# abrB (Transition state regulatory protein AbrB), Bacillus subtilis

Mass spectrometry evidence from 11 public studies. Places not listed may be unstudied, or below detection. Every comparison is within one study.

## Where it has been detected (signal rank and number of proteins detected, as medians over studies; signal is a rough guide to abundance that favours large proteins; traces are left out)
* cultured cells: rank 140 of 1700 (6 studies, 43 to 320)
* pellicle biofilm: rank 250 of 2500 (1 study)
* spores and germinating cells: rank 230 of 1500 (1 study)

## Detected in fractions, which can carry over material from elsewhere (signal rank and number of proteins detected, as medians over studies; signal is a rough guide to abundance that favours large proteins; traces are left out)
* cultured cells, soluble fraction: rank 12 of 1700 (1 study)
* cultured cells, cytosol: rank 180 of 930 (2 studies, 140 to 220)
* cultured cells, culture medium: rank 320 of 1300 (1 study)

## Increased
* cytosolic proteins of Bacillus subtilis 168 trp+ grown in Belitsky minimal medium | 1 mM diamide for 1 h vs untreated control | 1.9× (n=3)
* Bacillus subtilis PY79 cells with stop codons in rsbRA and rsbS and deletion of other stressosome components | 3% ethanol (60 min) vs untreated, in rsbRA/rsbS stop-codon strain | 3.8× (n=3)

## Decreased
* Bacillus subtilis 168 cells grown in LB | transition phase vs late exponential phase, wild type | 1.7× (n=4)